glutathione transferase (Os02g0564000) in Oryza sativa

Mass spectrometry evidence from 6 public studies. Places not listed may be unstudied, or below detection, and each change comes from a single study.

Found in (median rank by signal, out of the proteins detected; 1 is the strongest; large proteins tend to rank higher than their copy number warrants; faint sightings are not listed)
- seed | #1400 of 6000 (1 study)
- cultured cells | #1400 of 1900 (1 study)
- seedling | #2000 of 4200 (1 study)
- leaf | #4700 of 7700 (4 studies, 3900 to 4900)

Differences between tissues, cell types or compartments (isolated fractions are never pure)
- Oryza sativa; seed vs leaf: 4.5× higher (n=3)